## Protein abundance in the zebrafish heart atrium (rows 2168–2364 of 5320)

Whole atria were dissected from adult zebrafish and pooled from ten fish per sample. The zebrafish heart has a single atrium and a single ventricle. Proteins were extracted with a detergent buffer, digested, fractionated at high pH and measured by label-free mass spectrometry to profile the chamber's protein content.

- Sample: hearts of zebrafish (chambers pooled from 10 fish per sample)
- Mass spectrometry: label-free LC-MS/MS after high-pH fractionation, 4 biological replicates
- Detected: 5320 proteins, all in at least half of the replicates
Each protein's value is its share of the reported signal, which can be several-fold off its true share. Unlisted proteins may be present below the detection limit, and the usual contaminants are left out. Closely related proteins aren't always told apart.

ppm1k (protein phosphatase 1K (PP2C domain containing)): 17 ppm; rbm24a (RNA binding motif protein 24a): 17 ppm; spag7 (sperm associated antigen 7): 17 ppm; abcd2 (ATP-binding cassette, sub-family D (ALD), member 2): 17 ppm, seen in 3 of 4; aarsd1 (alanyl-tRNA synthetase domain containing 1): 17 ppm; stk38a (serine/threonine kinase 38a): 17 ppm; gmpr2 (guanosine monophosphate reductase 2): 17 ppm; banf1 (Barrier-to-autointegration factor): 17 ppm; ssr4 (signal sequence receptor, delta): 17 ppm; sacm1lb (SAC1 suppressor of actin mutations 1-like b (yeast)): 17 ppm; si:dkey-108k21.21 (si:dkey-108k21.21): 17 ppm; cyp2p6 (cytochrome P450, family 2, subfamily P, polypeptide 6): 17 ppm; fam129ba (family with sequence similarity 129, member Ba): 17 ppm; cpne3 (copine III): 17 ppm; gripap1 (GRIP1 associated protein 1): 17 ppm; mov10b.1 (Putative helicase mov-10-B.1): 17 ppm; supt6h (Transcription elongation factor SPT6): 17 ppm; ppme1 (protein phosphatase methylesterase 1): 17 ppm; prkacaa (protein kinase, cAMP-dependent, catalytic, alpha, genome duplicate a): 17 ppm; ENSDARG00000086496 (Uncharacterized protein): 17 ppm; yrk (Yes-related kinase): 17 ppm; arpp19a (cAMP-regulated phosphoprotein 19a): 17 ppm; cyb5b (cytochrome b5 type B): 17 ppm; snrpd3 (small nuclear ribonucleoprotein D3 polypeptide): 17 ppm; tbrg4 (transforming growth factor beta regulator 4): 17 ppm; denr (Density-regulated protein): 17 ppm; srsf9 (serine/arginine-rich splicing factor 9): 17 ppm.
cox14 (cytochrome c oxidase assembly homolog 14 (S. cerevisiae)): 17 ppm; ENSDARG00000032640 (pyridoxal (pyridoxine, vitamin B6) kinase): 17 ppm; rpe (ribulose-5-phosphate-3-epimerase): 16 ppm; atp6v1d (ATPase, H+ transporting, V1 subunit D): 16 ppm; gss (glutathione synthetase): 16 ppm; mylka (myosin, light chain kinase a): 16 ppm; rnmt (mRNA cap guanine-N(7) methyltransferase): 16 ppm; dpp9 (dipeptidyl-peptidase 9): 16 ppm; tom1l2 (target of myb1-like 2 (chicken)): 16 ppm; zgc:172051: 16 ppm; limd1a (LIM domains containing 1): 16 ppm; enah (enabled homolog (Drosophila)): 16 ppm; dcaf6 (ddb1 and cul4 associated factor 6): 16 ppm; aifm2 (apoptosis-inducing factor, mitochondrion-associated, 2): 16 ppm; tax1bp3 (Tax1 (human T-cell leukemia virus type I) binding protein 3): 16 ppm; eif4ba (eukaryotic translation initiation factor 4Ba): 16 ppm; zgc:63568: 16 ppm; echdc2 (enoyl CoA hydratase domain containing 2): 16 ppm; col4a1 (collagen, type IV, alpha 1): 16 ppm, seen in 3 of 4; hectd1 (HECT domain containing 1): 16 ppm; oxsr1b (oxidative-stress responsive 1b): 16 ppm; hgs (hepatocyte growth factor-regulated tyrosine kinase substrate): 16 ppm; mrpl37 (mitochondrial ribosomal protein L37): 16 ppm; picalma (phosphatidylinositol binding clathrin assembly protein a): 16 ppm; hn1b (hematological and neurological expressed 1b): 16 ppm; psme3 (proteasome activator subunit 3): 16 ppm; twf2a (twinfilin, actin-binding protein, homolog 2a (Drosophila)): 16 ppm.
ube3a (ubiquitin protein ligase E3A): 16 ppm; slc25a46 (Mitochondrial outer membrane protein SLC25A46): 16 ppm; blmh (bleomycin hydrolase): 16 ppm; vps36 (vacuolar protein sorting 36 homolog (S. cerevisiae)): 16 ppm; epb41l3b (erythrocyte membrane protein band 4.1-like 3b): 16 ppm; stk26 (serine/threonine protein kinase MST4): 16 ppm; snrpa (small nuclear ribonucleoprotein polypeptide A): 16 ppm; cul9 (Uncharacterized protein): 16 ppm; ndufb11 (NADH dehydrogenase (ubiquinone) 1 beta subcomplex, 11): 16 ppm; gpd1c (glycerol-3-phosphate dehydrogenase 1c): 16 ppm; acss3 (acyl-CoA synthetase short-chain family member 3): 16 ppm; mtdha (metadherin a): 16 ppm; rbb4l (retinoblastoma binding protein 4, like): 16 ppm; slc25a42 (solute carrier family 25, member 42): 16 ppm; zgc:101614 (guanine nucleotide binding protein (G protein), beta polypeptide 4b): 16 ppm; ppp2r2ab (protein phosphatase 2, regulatory subunit B, alpha b): 16 ppm; nt5c1ab (5-nucleotidase, cytosolic IA): 16 ppm; usp13 (Ubiquitin carboxyl-terminal hydrolase 13): 16 ppm; cars2 (cysteinyl-tRNA synthetase 2, mitochondrial): 16 ppm; fkbp8 (FK506 binding protein 8): 16 ppm; erap1b (endoplasmic reticulum aminopeptidase 1): 16 ppm; gmppb (GDP-mannose pyrophosphorylase B): 16 ppm; actl6a (actin-like 6A): 16 ppm; maptb (microtubule-associated protein tau b): 16 ppm; lsm6 (LSM6 homolog, U6 small nuclear RNA associated (S. cerevisiae)): 16 ppm; ppm1g (protein phosphatase 1G (formerly 2C), magnesium-dependent, gamma isoform): 16 ppm; ppm1aa (protein phosphatase, Mg2+/Mn2+ dependent, 1Aa): 16 ppm.
mgll (monoglyceride lipase): 16 ppm; sdhaf3 (ACN9 homolog (S. cerevisiae)): 16 ppm; abcb4 (ATP-binding cassette, sub-family B (MDR/TAP), member 4): 16 ppm; timm8b (translocase of inner mitochondrial membrane 8 homolog B (yeast)): 16 ppm; galk2 (galactokinase 2): 16 ppm; aimp2 (aminoacyl tRNA synthetase complex-interacting multifunctional protein 2): 16 ppm; fmr1 (fragile X mental retardation 1): 16 ppm; psap (prosaposin): 16 ppm; si:ch211-285f17.1: 16 ppm; fars2 (phenylalanyl-tRNA synthetase 2, mitochondrial): 16 ppm; marcksl1a (MARCKS-related protein 1-A): 16 ppm; arl3 (ADP-ribosylation factor-like protein 3): 16 ppm; qkia (QKI, KH domain containing, RNA binding a): 15 ppm; mybpha (myosin binding protein Ha): 15 ppm; mtfr1l (Mitochondrial fission regulator 1-like): 15 ppm; fkbp2 (FK506 binding protein 2): 15 ppm; rab1aa: 15 ppm; mtif3 (mitochondrial translational initiation factor 3): 15 ppm; flnbl (filamin B, like): 15 ppm; spcs2 (signal peptidase complex subunit 2 homolog (S. cerevisiae)): 15 ppm; caprin1a (cell cycle associated protein 1a): 15 ppm; ppp6c (protein phosphatase 6, catalytic subunit): 15 ppm; snw1 (SNW domain containing 1): 15 ppm; csk (c-src tyrosine kinase): 15 ppm; ppp2r4 (protein phosphatase 2A activator, regulatory subunit 4): 15 ppm; fxr2 (fragile X mental retardation, autosomal homolog 2): 15 ppm; dcaf8 (DDB1 and CUL4 associated factor 8): 15 ppm.
slc25a3a (solute carrier family 25 (mitochondrial carrier): 15 ppm; c8g (complement component 8, gamma polypeptide): 15 ppm; rab23 (RAB23, member RAS oncogene family): 15 ppm; itpa (Inosine triphosphate pyrophosphatase): 15 ppm; srm (spermidine synthase): 15 ppm; asl (argininosuccinate lyase): 15 ppm; rtn1b (reticulon 1b): 15 ppm; ccdc6a (coiled-coil domain containing 6a): 15 ppm; si:dkeyp-9d4.2 (si:dkeyp-9d4.2): 15 ppm; rhot2 (Mitochondrial Rho GTPase 2): 15 ppm; tomm5 (translocase of outer mitochondrial membrane 5 homolog (yeast)): 15 ppm; spg20b (spastic paraplegia 20b (Troyer syndrome)): 15 ppm; tp53rk (TP53 regulating kinase): 15 ppm; lzic (Protein LZIC): 15 ppm; lrsam1 (leucine rich repeat and sterile alpha motif containing 1): 15 ppm; ENSDARG00000090533 (twinfilin actin-binding protein 1): 15 ppm; srsf11 (serine/arginine-rich splicing factor 11): 15 ppm; ugp2b (UDP-glucose pyrophosphorylase 2b): 15 ppm; ENSDARG00000092786 (complement factor H like 5): 15 ppm; plgrkt (plasminogen receptor, C-terminal lysine transmembrane protein): 15 ppm; purb (purine-rich element binding protein Bb): 15 ppm; adob (2-aminoethanethiol (cysteamine) dioxygenase b): 15 ppm; edc4 (enhancer of mRNA decapping 4): 15 ppm; wdr26 (WD repeat-containing protein 26): 15 ppm; rab3ab (RAB3A, member RAS oncogene family, b): 15 ppm; rabep1 (rabaptin, RAB GTPase binding effector protein 1): 15 ppm; chtopa (chromatin target of PRMT1a): 15 ppm.
zgc:92161: 15 ppm; lsm4 (LSM4 homolog, U6 small nuclear RNA associated (S. cerevisiae)): 15 ppm; ttc38 (tetratricopeptide repeat domain 38): 15 ppm; ENSDARG00000090343: 15 ppm; ilvbl (2-hydroxyacyl-CoA lyase 2): 15 ppm; itga2.2 (integrin, alpha 2 (CD49B, alpha 2 subunit of VLA-2 receptor), duplicate 2): 15 ppm, seen in 2 of 4; FO704622.1 (Uncharacterized protein): 15 ppm; dnaja2l (DnaJ (Hsp40) homolog, subfamily A, member 2, like): 15 ppm; myha (myosin, heavy chain a): 15 ppm; srrt (Serrate RNA effector molecule homolog): 15 ppm; prpsap2 (phosphoribosyl pyrophosphate synthetase-associated protein 2): 15 ppm; MFAP4 (microfibrillar-associated protein 4): 15 ppm; ece1 (endothelin converting enzyme 1): 15 ppm; ank1b (ankyrin 1, erythrocytic): 15 ppm; myot (myotilin): 15 ppm; matr3l1.1 (matrin 3-like 1.1): 15 ppm; si:ch73-375g18.1: 14 ppm, seen in 3 of 4; zmpste24 (zinc metallopeptidase, STE24 homolog): 14 ppm; hmgn3 (high mobility group nucleosomal binding domain 3): 14 ppm; lrrfip2 (leucine rich repeat (in FLII) interacting protein 2): 14 ppm; evpla (envoplakin a): 14 ppm, seen in 3 of 4; cpsf6 (cleavage and polyadenylation specific factor 6): 14 ppm; snrpe (Small nuclear ribonucleoprotein E): 14 ppm, seen in 3 of 4; cmasa (cytidine monophosphate N-acetylneuraminic acid synthetase a): 14 ppm; lamtor3 (late endosomal/lysosomal adaptor, MAPK and MTOR activator 3): 14 ppm; plekha7a (pleckstrin homology domain containing, family A member 7a): 14 ppm; sdk2b (sidekick homolog 2b (chicken)): 14 ppm.
supt5h (suppressor of Ty 5 homolog (S. cerevisiae)): 14 ppm; hapln1b (hyaluronan and proteoglycan link protein 1b): 14 ppm; EPB41L2 (erythrocyte membrane protein band 4.1-like 2): 14 ppm; slc30a9 (Proton-coupled zinc antiporter SLC30A9, mitochondrial): 14 ppm; vmhc (ventricular myosin heavy chain): 14 ppm; atp1b3b (ATPase, Na+/K+ transporting, beta 3b polypeptide): 14 ppm; sf3a3 (splicing factor 3a, subunit 3): 14 ppm; prkag1 (protein kinase, AMP-activated, gamma 1 non-catalytic subunit): 14 ppm; ndrg3b (N-myc downstream regulated family member 3b): 14 ppm; mob1a (MOB kinase activator 1A): 14 ppm; tnni2a.3 (troponin I, skeletal, fast 2a, tandem duplicate 3): 14 ppm; ahr2 (aryl hydrocarbon receptor 2): 14 ppm; zgc:56576 (chromosome 14 open reading frame 166): 14 ppm; hnrnpua (heterogeneous nuclear ribonucleoprotein Ua): 14 ppm; igic1s1 (immunoglobulin light iota constant 1, s1): 14 ppm; gclc (glutamate-cysteine ligase, catalytic subunit): 14 ppm; ABCC3 (ATP-binding cassette, sub-family C (CFTR/MRP), member 3): 14 ppm; rela (v-rel reticuloendotheliosis viral oncogene homolog A): 14 ppm; map2k2b (mitogen-activated protein kinase kinase 2b): 14 ppm; pdcd10a (Programmed cell death protein 10-A): 14 ppm; rpz4 (rapunzel 4): 14 ppm; acat2 (acetyl-CoA acetyltransferase 2): 14 ppm; atr (ataxia telangiectasia and Rad3 related): 14 ppm; serpinh2: 14 ppm; gcsha (glycine cleavage system protein H (aminomethyl carrier), a): 14 ppm; nqo1 (NAD(P)H dehydrogenase, quinone 1): 14 ppm; ENSDARG00000088554 (adenosine monophosphate deaminase 2): 14 ppm.
ptgdsb.2 (prostaglandin D2 synthase 21kDa (brain)): 14 ppm, seen in 3 of 4; smarcc1a (SWI/SNF related, matrix associated, actin dependent regulator of chromatin, subfamily c, member 1a): 14 ppm; btf3l4 (Transcription factor BTF3 homolog 4): 14 ppm; nup98 (nucleoporin 98): 14 ppm; lyz (lysozyme): 14 ppm; zgc:172270: 14 ppm; jpt2 (hematological and neurological expressed 1-like): 14 ppm; f7i (coagulation factor VIIi): 14 ppm.